Title: Ighv1-39 (Immunoglobulin heavy variable 1-39) in Mus musculus [A0A075B5V5]

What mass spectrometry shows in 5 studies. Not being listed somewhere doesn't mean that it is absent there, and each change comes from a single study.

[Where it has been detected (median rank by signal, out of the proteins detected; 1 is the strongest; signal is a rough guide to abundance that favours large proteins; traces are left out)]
- afferent mesenteric lymph [no. 130 of 330 (1 study)]
- blood plasma [no. 280 of 640 (4 studies, 190 to 930)]
- efferent mesenteric lymph [no. 220 of 350 (1 study)]
- bloodstream-form parasites (Trypanosoma brucei brucei with Mus musculus) [no. 2100 of 5300 (1 study)]

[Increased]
- 12 days after Trypanosoma brucei brucei infection vs before infection, in control Black mice [blood plasma of C57BL/6 (Black) mice]: 7.6× (n=3)
- 12 days after Trypanosoma brucei brucei infection vs before infection, in haptoglobin-knockout mice [blood plasma of haptoglobin-knockout mice]: 11× (n=3)

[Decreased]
- high-fat diet vs chow diet, both without exercise [blood plasma of male C57BL/6J mice]: 1.6× (n=11)